## LPS 22:1

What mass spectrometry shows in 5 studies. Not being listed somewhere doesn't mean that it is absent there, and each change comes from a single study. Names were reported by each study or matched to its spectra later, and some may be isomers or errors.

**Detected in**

feces (Homo sapiens) | 1 study
frontal cortex (Homo sapiens) | 1 study
adrenal gland (Mus musculus) | 1 study
small intestine (Mus musculus) | 1 study
bone marrow (Mus musculus) | 1 study
skeletal muscle (Mus musculus) | 1 study

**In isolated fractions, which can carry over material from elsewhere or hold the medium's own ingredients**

frontal cortex, extracellular vesicles (Homo sapiens) | 1 study

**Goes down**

aged (112 weeks) vs young (8 weeks) — femoral muscle of male C57BL/6J mice — 3.4× (n=5)